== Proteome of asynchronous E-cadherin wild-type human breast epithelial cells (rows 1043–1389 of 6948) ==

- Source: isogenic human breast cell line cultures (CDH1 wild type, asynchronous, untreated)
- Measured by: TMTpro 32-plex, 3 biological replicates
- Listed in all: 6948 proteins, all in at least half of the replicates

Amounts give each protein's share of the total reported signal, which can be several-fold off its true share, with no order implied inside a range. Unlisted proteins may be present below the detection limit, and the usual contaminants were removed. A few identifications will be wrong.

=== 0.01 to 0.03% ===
ATP-binding cassette sub-family D member 3 (ABCD3) [P28288]; ATP-binding cassette sub-family F member 1 (ABCF1) [Q8NE71]; 3-ketoacyl-CoA thiolase, peroxisomal (ACAA1) [P09110]; Medium-chain specific acyl-CoA dehydrogenase, mitochondrial (ACADM) [P11310]; Short/branched chain specific acyl-CoA dehydrogenase, mitochondrial (ACADSB) [P45954]; Long-chain-fatty-acid--CoA ligase 1 (ACSL1) [P33121]; Adenylosuccinate lyase (ADSL) [P30566]; Adenylosuccinate synthetase isozyme 2 (ADSS2) [P30520]; ATPase family gene 2 protein homolog A (AFG2A) [Q8NB90]; Aldo-keto reductase family 1 member C3 (AKR1C3) [P42330]; Anaphase-promoting complex subunit 1 (ANAPC1) [Q9H1A4]; Ankyrin repeat and KH domain-containing protein 1 (ANKHD1) [Q8IWZ3]; Acidic leucine-rich nuclear phosphoprotein 32 family member E (ANP32E) [Q9BTT0]; Annexin A1 (ANXA1) [P04083]; Annexin A4 (ANXA4) [P09525]; AP-3 complex subunit delta-1 (AP3D1) [O14617]; Amyloid beta precursor protein binding family B member 2 (APBB2) [Q92870]; DNA repair nuclease/redox regulator APEX1 (APEX1) [P27695]; RNA helicase aquarius (AQR) [O60306]; Brefeldin A-inhibited guanine nucleotide-exchange protein 1 (ARFGEF1) [Q9Y6D6]; Brefeldin A-inhibited guanine nucleotide-exchange protein 2 (ARFGEF2) [Q9Y6D5]; Rho GTPase-activating protein 18 (ARHGAP18) [Q8N392]; Rho guanine nucleotide exchange factor 10 (ARHGEF10) [O15013]; Actin-related protein 2/3 complex subunit 1B (ARPC1B) [O15143]; Actin-related protein 2/3 complex subunit 4 (ARPC4) [P59998]; Sodium/potassium-transporting ATPase subunit beta-3 (ATP1B3) [P54709]; ATP synthase peripheral stalk subunit b, mitochondrial (ATP5PB) [P24539].
V-type proton ATPase catalytic subunit A (ATP6V1A) [P38606]; BPTF-associated chromatin complex component 1 (BACC1) [Q8IXM2]; Barrier-to-autointegration factor (BANF1) [O75531]; Branched-chain-amino-acid aminotransferase, mitochondrial (BCAT2) [O15382]; BRCA2 and CDKN1A-interacting protein (BCCIP) [Q9P287]; Bcl-2-associated transcription factor 1 (BCLAF1) [Q9NYF8]; Protein bicaudal D homolog 2 (BICD2) [Q8TD16]; BMP-2-inducible protein kinase (BMP2K) [Q9NSY1]; Ribosome biogenesis protein BOP1 (BOP1) [Q14137]; Nucleosome-remodeling factor subunit BPTF (BPTF) [Q12830]; Ribosome biogenesis protein BRX1 homolog (BRIX1) [Q8TDN6]; eIF5-mimic protein 2 (BZW1) [Q7L1Q6]; eIF5-mimic protein 1 (BZW2) [Q9Y6E2]; Catalase (CAT) [P04040]; Cell cycle and apoptosis regulator protein 2 (CCAR2) [Q8N163]; Cyclin-dependent kinase 5 (CDK5) [Q00535]; Centromere protein F (CENPF) [P49454]; Serine/threonine-protein kinase Chk2 (CHEK2) [O96017]; Calcium homeostasis endoplasmic reticulum protein (CHERP) [Q8IWX8]; CLIP-associating protein 2 (CLASP2) [O75122]; Methylosome subunit pICln (CLNS1A) [P54105]; ATP-dependent clpX-like chaperone, mitochondrial (CLPX) [O76031]; Calponin-3 (CNN3) [Q15417]; Conserved oligomeric Golgi complex subunit 1 (COG1) [Q8WTW3]; Conserved oligomeric Golgi complex subunit 2 (COG2) [Q14746]; Catechol O-methyltransferase (COMT) [P21964]; Coatomer subunit gamma-2 (COPG2) [Q9UBF2].
COP9 signalosome complex subunit 3 (COPS3) [Q9UNS2]; Carboxypeptidase D (CPD) [O75976]; Carbamoyl-phosphate synthase [ammonia], mitochondrial (CPS1) [P31327]; Cleavage and polyadenylation specificity factor subunit 2 (CPSF2) [Q9P2I0]; Carnitine O-palmitoyltransferase 2, mitochondrial (CPT2) [P23786]; Adapter molecule crk (CRK) [P46108]; Catenin beta-1 (CTNNB1) [P35222]; RNA polymerase-associated protein CTR9 homolog (CTR9) [Q6PD62]; Cullin-1 (CUL1) [Q13616]; CWF19-like protein 1 (CWF19L1) [Q69YN2]; Cytoplasmic FMR1-interacting protein 1 (CYFIP1) [Q7L576]; Dynactin subunit 2 (DCTN2) [Q13561]; D-dopachrome decarboxylase (DDT) [P30046]; Probable ATP-dependent RNA helicase DDX27 (DDX27) [Q96GQ7]; ATP-dependent RNA helicase DDX50 (DDX50) [Q9BQ39]; Probable ATP-dependent RNA helicase DDX52 (DDX52) [Q9Y2R4]; Density-regulated protein (DENR) [O43583]; Deoxyribose-phosphate aldolase (DERA) [Q9Y315]; 2-oxoadipate dehydrogenase complex component E1 (DHTKD1) [Q96HY7]; Pre-mRNA-splicing factor ATP-dependent RNA helicase DHX16 (DHX16) [O60231]; ATP-dependent RNA helicase DHX29 (DHX29) [Q7Z478]; Putative ATP-dependent RNA helicase DHX57 (DHX57) [Q6P158]; Dihydrolipoyllysine-residue succinyltransferase component of 2-oxoglutarate dehydrogenase complex, mitochondrial (DLST) [P36957]; Dynein axonemal assembly factor 5 (DNAAF5) [Q86Y56]; DnaJ homolog subfamily B member 6 (DNAJB6) [O75190]; DnaJ homolog subfamily C member 3 (DNAJC3) [Q13217]; Dedicator of cytokinesis protein 1 (DOCK1) [Q14185].
Dedicator of cytokinesis protein 9 (DOCK9) [Q9BZ29]; Developmentally-regulated GTP-binding protein 1 (DRG1) [Q9Y295]; Dynein light chain 1, cytoplasmic (DYNLL1) [P63167]; EF-hand domain-containing protein D2 (EFHD2) [Q96C19]; EH domain-containing protein 2 (EHD2) [Q9NZN4]; Eukaryotic translation initiation factor 1b (EIF1B) [O60739]; Eukaryotic translation initiation factor 5A-1 (EIF5A) [P63241]; Eukaryotic translation initiation factor 6 (EIF6) [P56537]; ER membrane protein complex subunit 1 (EMC1) [Q8N766]; Protein enabled homolog (ENAH) [Q8N8S7]; Endoplasmic reticulum resident protein 29 (ERP29) [P30040]; Envoplakin (EVPL) [Q92817]; Exocyst complex component 4 (EXOC4) [Q96A65]; Exocyst complex component 5 (EXOC5) [O00471]; Exocyst complex component 7 (EXOC7) [Q9UPT5]; Exosome complex component 10 (EXOSC10) [Q01780]; Constitutive coactivator of peroxisome proliferator-activated receptor gamma (FAM120B) [Q96EK7]; Farnesyl pyrophosphate synthase (FDPS) [P14324]; Ferrochelatase, mitochondrial (FECH) [P22830]; Flap endonuclease 1 (FEN1) [P39748]; Fermitin family homolog 1 (FERMT1) [Q9BQL6]; Pre-mRNA 3'-end-processing factor FIP1 (FIP1L1) [Q6UN15]; GTPase-activating protein and VPS9 domain-containing protein 1 (GAPVD1) [Q14C86]; Putative glutamine amidotransferase-like class 1 domain-containing protein 3B, mitochondrial (GATD3B) [A0A0B4J2D5]; Elongation factor G, mitochondrial (GFM1) [Q96RP9]; GDP-L-fucose synthase (GFUS) [Q13630]; PDZ domain-containing protein GIPC1 (GIPC1) [O14908].
Glyoxalase domain-containing protein 4 (GLOD4) [Q9HC38]; Glucosamine-6-phosphate deaminase 1 (GNPDA1) [P46926]; Golgi-associated PDZ and coiled-coil motif-containing protein (GOPC) [Q9HD26]; Aspartate aminotransferase, cytoplasmic (GOT1) [P17174]; G patch domain-containing protein 8 (GPATCH8) [Q9UKJ3]; G-patch domain and KOW motifs-containing protein (GPKOW) [Q92917]; G-rich sequence factor 1 (GRSF1) [Q12849]; Glutathione S-transferase kappa 1 (GSTK1) [Q9Y2Q3]; General transcription factor 3C polypeptide 3 (GTF3C3) [Q9Y5Q9]; General transcription factor 3C polypeptide 4 (GTF3C4) [Q9UKN8]; Glycogen [starch] synthase, muscle (GYS1) [P13807]; HEAT repeat-containing protein 3 (HEATR3) [Q7Z4Q2]; E3 ubiquitin-protein ligase HECTD1 (HECTD1) [Q9ULT8]; Lymphoid-specific helicase (HELLS) [Q9NRZ9]; 3-hydroxyisobutyrate dehydrogenase, mitochondrial (HIBADH) [P31937]; Non-histone chromosomal protein HMG-14 (HMGN1) [P05114]; High mobility group nucleosome-binding domain-containing protein 5 (HMGN5) [P82970]; Heterogeneous nuclear ribonucleoprotein A3 (HNRNPA3) [P51991]; Protein Hook homolog 1 (HOOK1) [Q9UJC3]; Isocitrate dehydrogenase [NAD] subunit beta, mitochondrial (IDH3B) [O43837]; Protein Red (IK) [Q13123]; 2-hydroxyacyl-CoA lyase 2 (ILVBL) [A1L0T0]; Integrator complex subunit 7 (INTS7) [Q9NVH2]; Importin-11 (IPO11) [Q9UI26]; Interferon regulatory factor 6 (IRF6) [O14896]; Integrin alpha-2 (ITGA2) [P17301]; KN motif and ankyrin repeat domain-containing protein 1 (KANK1) [Q14678].
Lysine--tRNA ligase (KARS1) [Q15046]; Kinesin-like protein KIF1C (KIF1C) [O43896]; Kinesin-like protein KIF20A (KIF20A) [O95235]; Importin subunit alpha-7 (KPNA6) [O60684]; Laminin subunit beta-1 (LAMB1) [P07942]; La-related protein 4 (LARP4) [Q71RC2]; Inner nuclear membrane protein Man1 (LEMD3) [Q9Y2U8]; Leucine-rich repeat-containing protein 1 (LRRC1) [Q9BTT6]; Lanosterol synthase (LSS) [P48449]; E3 ubiquitin-protein ligase listerin (LTN1) [O94822]; Luc7-like protein 3 (LUC7L3) [O95232]; Mucosa-associated lymphoid tissue lymphoma translocation protein 1 (MALT1) [Q9UDY8]; Amine oxidase [flavin-containing] A (MAOA) [P21397]; Dual specificity mitogen-activated protein kinase kinase 1 (MAP2K1) [Q02750]; Dual specificity mitogen-activated protein kinase kinase 2 (MAP2K2) [P36507]; Mini-chromosome maintenance complex-binding protein (MCMBP) [Q9BTE3]; MTOR-associated protein MEAK7 (MEAK7) [Q6P9B6]; Mediator of RNA polymerase II transcription subunit 24 (MED24) [O75448]; N(6)-adenosine-methyltransferase catalytic subunit METTL3 (METTL3) [Q86U44]; MICAL-like protein 1 (MICALL1) [Q8N3F8]; Malectin (MLEC) [Q14165]; Mixed lineage kinase domain-like protein (MLKL) [Q8NB16]; Double-strand break repair protein MRE11 (MRE11) [P49959]; Large ribosomal subunit protein mL37 (MRPL37) [Q9BZE1]; mRNA turnover protein 4 homolog (MRTO4) [Q9UKD2]; Metastasis-associated protein MTA1 (MTA1) [Q13330]; Myosin light polypeptide 6 (MYL6) [P60660].
Unconventional myosin-Ie (MYO1E) [Q12965]; Unconventional myosin-VI (MYO6) [Q9UM54]; Unconventional myosin-IXb (MYO9B) [Q13459]; N-alpha-acetyltransferase 10 (NAA10) [P41227]; Condensin complex subunit 2 (NCAPH) [Q15003]; Ribosome quality control complex subunit NEMF (NEMF) [O60524]; Nuclear factor NF-kappa-B p105 subunit (NFKB1) [P19838]; Nuclear factor NF-kappa-B p100 subunit (NFKB2) [Q00653]; Na(+)/H(+) exchange regulatory cofactor NHE-RF1 (NHERF1) [O14745]; Protein Niban 2 (NIBAN2) [Q96TA1]; MKI67 FHA domain-interacting nucleolar phosphoprotein (NIFK) [Q9BYG3]; Nipped-B-like protein (NIPBL) [Q6KC79]; Nucleoside diphosphate kinase B (NME2) [P22392]; Nicotinamide N-methyltransferase (NNMT) [P40261]; Nucleolar complex protein 2 homolog (NOC2L) [Q9Y3T9]; Nuclear receptor-binding protein (NRBP1) [Q9UHY1]; Nardilysin (NRDC) [O43847]; Vesicle-fusing ATPase (NSF) [P46459]; Cytosolic 5'-nucleotidase 3A (NT5C3A) [Q9H0P0]; Nuclear pore complex protein Nup107 (NUP107) [P57740]; Nuclear transport factor 2 (NUTF2) [P61970]; Ornithine aminotransferase, mitochondrial (OAT) [P04181]; OTU domain-containing protein 4 (OTUD4) [Q01804]; Oxidation resistance protein 1 (OXR1) [Q8N573]; Prolyl 4-hydroxylase subunit alpha-1 (P4HA1) [P13674]; Protein kinase C and casein kinase substrate in neurons protein 2 (PACSIN2) [Q9UNF0]; Palladin (PALLD) [Q8WX93].
Bifunctional 3'-phosphoadenosine 5'-phosphosulfate synthase 1 (PAPSS1) [O43252]; Protein PAT1 homolog 1 (PATL1) [Q86TB9]; PAX3- and PAX7-binding protein 1 (PAXBP1) [Q9Y5B6]; Lymphokine-activated killer T-cell-originated protein kinase (PBK) [Q96KB5]; Pyruvate carboxylase, mitochondrial (PC) [P11498]; Pericentrin (PCNT) [O95613]; 28 kDa heat- and acid-stable phosphoprotein (PDAP1) [Q13442]; Programmed cell death protein 4 (PDCD4) [Q53EL6]; Pyruvate dehydrogenase E1 component subunit alpha, somatic form, mitochondrial (PDHA1) [P08559]; PDZ and LIM domain protein 7 (PDLIM7) [Q9NR12]; Proline-, glutamic acid- and leucine-rich protein 1 (PELP1) [Q8IZL8]; Prefoldin subunit 4 (PFDN4) [Q9NQP4]; Phosphoacetylglucosamine mutase (PGM3) [O95394]; Prohibitin-2 (PHB2) [Q99623]; PHD finger protein 3 (PHF3) [Q92576]; PH-interacting protein (PHIP) [Q8WWQ0]; 1-phosphatidylinositol 4,5-bisphosphate phosphodiesterase beta-3 (PLCB3) [Q01970]; Pinin (PNN) [Q9H307]; DNA polymerase alpha catalytic subunit (POLA1) [P09884]; DNA polymerase delta catalytic subunit (POLD1) [P28340]; DNA-directed RNA polymerases I and III subunit RPAC1 (POLR1C) [O15160]; DNA-directed RNA polymerase I subunit RPA34 (POLR1G) [O15446]; DNA-directed RNA polymerase II subunit RPB3 (POLR2C) [P19387]; DNA-directed RNA polymerase III subunit RPC5 (POLR3E) [Q9NVU0]; Suppressor of SWI4 1 homolog (PPAN) [Q9NQ55]; Liprin-alpha-1 (PPFIA1) [Q13136]; Peptidyl-prolyl cis-trans isomerase F, mitochondrial (PPIF) [P30405].
Protein phosphatase 1 regulatory subunit 7 (PPP1R7) [Q15435]; Serine/threonine-protein phosphatase 2A 65 kDa regulatory subunit A beta isoform (PPP2R1B) [P30154]; Serine/threonine-protein phosphatase 2A 56 kDa regulatory subunit delta isoform (PPP2R5D) [Q14738]; Serine/threonine-protein phosphatase 4 regulatory subunit 1 (PPP4R1) [Q8TF05]; Serine/threonine-protein phosphatase 5 (PPP5C) [P53041]; Peptidylprolyl isomerase domain and WD repeat-containing protein 1 (PPWD1) [Q96BP3]; Prolyl endopeptidase-like (PREPL) [Q4J6C6]; Glucosidase 2 subunit beta (PRKCSH) [P14314]; Protein PRRC2B (PRRC2B) [Q5JSZ5]; Proteasome subunit alpha type-2 (PSMA2) [P25787]; 26S proteasome regulatory subunit 6A (PSMC3) [P17980]; 26S proteasome regulatory subunit 6B (PSMC4) [P43686]; Proteasome activator complex subunit 3 (PSME3) [P61289]; Prothymosin alpha (PTMA) [P06454]; Tyrosine-protein phosphatase non-receptor type 13 (PTPN13) [Q12923]; Paxillin (PXN) [P49023]; Pyrroline-5-carboxylate reductase 2 (PYCR2) [Q96C36]; Glutamine--tRNA ligase (QARS1) [P47897]; Dihydropteridine reductase (QDPR) [P09417]; Ras-related protein Rab-18 (RAB18) [Q9NP72]; Ras-related protein Rab-9A (RAB9A) [P51151]; Double-strand-break repair protein rad21 homolog (RAD21) [O60216]; Ankycorbin (RAI14) [Q9P0K7]; Ran-binding protein 3 (RANBP3) [Q9H6Z4]; RNA-binding protein 12 (RBM12) [Q9NTZ6]; RNA-binding protein 39 (RBM39) [Q14498]; Radixin (RDX) [P35241].
All-trans-retinol 13,14-reductase (RETSAT) [Q6NUM9]; Replication factor C subunit 1 (RFC1) [P35251]; Replication factor C subunit 4 (RFC4) [P35249]; E3 ubiquitin-protein ligase RNF14 (RNF14) [Q9UBS8]; E3 ubiquitin-protein ligase BRE1A (RNF20) [Q5VTR2]; Large ribosomal subunit protein uL22 (RPL17) [P18621]; Large ribosomal subunit protein eL18 (RPL18) [Q07020]; Large ribosomal subunit protein eL20 (RPL18A) [Q02543]; Large ribosomal subunit protein eL21 (RPL21) [P46778]; Large ribosomal subunit protein eL29 (RPL29) [P47914]; Large ribosomal subunit protein eL30 (RPL30) [P62888]; Large ribosomal subunit protein eL31 (RPL31) [P62899]; Large ribosomal subunit protein eL38 (RPL38) [P63173]; Large ribosomal subunit protein P1 (RPLP1) [P05386]; Regulation of nuclear pre-mRNA domain-containing protein 2 (RPRD2) [Q5VT52]; Small ribosomal subunit protein uS9 (RPS16) [P62249]; Ribosomal protein S6 kinase alpha-1 (RPS6KA1) [Q15418]; Ribosome biogenesis regulatory protein homolog (RRS1) [Q15050]; Protein S100-A10 (S100A10) [P60903]; Protein S100-A2 (S100A2) [P29034]; Protein S100-A6 (S100A6) [P06703]; Sacsin (SACS) [Q9NZJ4]; Scaffold attachment factor B2 (SAFB2) [Q14151]; Sorting and assembly machinery component 50 homolog (SAMM50) [Q9Y512]; Histone deacetylase complex subunit SAP18 (SAP18) [O00422]; Serine--tRNA ligase, cytoplasmic (SARS1) [P49591]; Myotubularin-related protein 5 (SBF1) [O95248].
Sterol carrier protein 2 (SCP2) [P22307]; Succinate dehydrogenase [ubiquinone] flavoprotein subunit, mitochondrial (SDHA) [P31040]; Protein transport protein Sec23B (SEC23B) [Q15437]; Protein transport protein Sec24A (SEC24A) [O95486]; Protein transport protein Sec24C (SEC24C) [P53992]; Plasminogen activator inhibitor 2 (SERPINB2) [P05120]; Serpin B6 (SERPINB6) [P35237]; Histone-lysine N-methyltransferase SETD2 (SETD2) [Q9BYW2]; Endophilin-A2 (SH3GL1) [Q99961]; Paired amphipathic helix protein Sin3a (SIN3A) [Q96ST3]; Solute carrier family 12 member 2 (SLC12A2) [P55011]; Electrogenic aspartate/glutamate antiporter SLC25A13, mitochondrial (SLC25A13) [Q9UJS0]; Solute carrier family 25 member 3 (SLC25A3) [Q00325]; Proton-coupled zinc antiporter SLC30A1 (SLC30A1) [Q9Y6M5]; Structural maintenance of chromosomes protein 1A (SMC1A) [Q14683]; Structural maintenance of chromosomes protein 3 (SMC3) [Q9UQE7]; Synaptosomal-associated protein 23 (SNAP23) [O00161]; Cytospin-A (SPECC1L) [Q69YQ0]; Msx2-interacting protein (SPEN) [Q96T58]; Sequestosome-1 (SQSTM1) [Q13501]; Signal recognition particle subunit SRP68 (SRP68) [Q9UHB9]; SRSF protein kinase 1 (SRPK1) [Q96SB4]; Serine/threonine-protein kinase 10 (STK10) [O94804]; Stomatin-like protein 2, mitochondrial (STOML2) [Q9UJZ1]; Activated RNA polymerase II transcriptional coactivator p15 (SUB1) [P53999]; Protein SGT1 homolog (SUGT1) [Q9Y2Z0]; Protein TASOR 2 (TASOR2) [Q5VWN6].
Tubulin-specific chaperone D (TBCD) [Q9BTW9]; Transducin beta-like protein 2 (TBL2) [Q9Y4P3]; Testis-expressed protein 10 (TEX10) [Q9NXF1]; Thyroid hormone receptor-associated protein 3 (THRAP3) [Q9Y2W1]; Mitochondrial import inner membrane translocase subunit TIM44 (TIMM44) [O43615]; Transmembrane protein 214 (TMEM214) [Q6NUQ4]; Transmembrane protein 43 (TMEM43) [Q9BTV4]; Mitochondrial import receptor subunit TOM70 (TOMM70) [O94826]; DNA topoisomerase 2-beta (TOP2B) [Q02880]; Quinone oxidoreductase PIG3 (TP53I3) [Q53FA7]; Heat shock protein 75 kDa, mitochondrial (TRAP1) [Q12931]; Thyroid receptor-interacting protein 6 (TRIP6) [Q15654]; tRNA (guanine(26)-N(2))-dimethyltransferase (TRMT1) [Q9NXH9]; tRNA (adenine(58)-N(1))-methyltransferase non-catalytic subunit TRM6 (TRMT6) [Q9UJA5]; Translin-associated protein X (TSNAX) [Q99598]; Tubulin alpha-1A chain (TUBA1A) [Q71U36]; Tubulin beta-6 chain (TUBB6) [Q9BUF5]; Thioredoxin domain-containing protein 5 (TXNDC5) [Q8NBS9]; Ubiquitin-associated protein 2 (UBAP2) [Q5T6F2]; Ubiquitin-conjugating enzyme E2 N (UBE2N) [P61088]; E3 ubiquitin-protein ligase UBR2 (UBR2) [Q8IWV8]; E3 ubiquitin-protein ligase UBR5 (UBR5) [O95071]; Nucleolar transcription factor 1 (UBTF) [P17480]; UBX domain-containing protein 7 (UBXN7) [O94888]; Ubiquitin carboxyl-terminal hydrolase isozyme L5 (UCHL5) [Q9Y5K5]; UDP-glucose 6-dehydrogenase (UGDH) [O60701]; Ubiquitin carboxyl-terminal hydrolase 15 (USP15) [Q9Y4E8].
Ubiquitin carboxyl-terminal hydrolase 28 (USP28) [Q96RU2]; Ubiquitin carboxyl-terminal hydrolase 47 (USP47) [Q96K76]; Ubiquitin carboxyl-terminal hydrolase 48 (USP48) [Q86UV5]; Ubiquitin carboxyl-terminal hydrolase 5 (USP5) [P45974]; Vesicle-associated membrane protein-associated protein B/C (VAPB) [O95292]; Deubiquitinating protein VCPIP1 (VCPIP1) [Q96JH7]; Intermembrane lipid transfer protein VPS13C (VPS13C) [Q709C8]; Serine/threonine-protein kinase VRK1 (VRK1) [Q99986]; WD repeat-containing protein 11 (WDR11) [Q9BZH6]; Ribosome biogenesis protein WDR12 (WDR12) [Q9GZL7]; WD repeat-containing protein 46 (WDR46) [O15213]; Exportin-5 (XPO5) [Q9HAV4]; Exportin-T (XPOT) [O43592]; Transcriptional coactivator YAP1 (YAP1) [P46937]; Y-box-binding protein 3 (YBX3) [P16989]; ATP-dependent zinc metalloprotease YME1L1 (YME1L1) [Q96TA2]; 3'-5' RNA helicase YTHDC2 (YTHDC2) [Q9H6S0]; Zinc finger CCCH domain-containing protein 14 (ZC3H14) [Q6PJT7]; Zinc finger CCCH-type antiviral protein 1 (ZC3HAV1) [Q7Z2W4]; Zinc finger MYM-type protein 2 (ZMYM2) [Q9UBW7]; Zinc finger MYM-type protein 4 (ZMYM4) [Q5VZL5]; Zinc finger protein 185 (ZNF185) [O15231]; Zinc finger protein 318 (ZNF318) [Q5VUA4].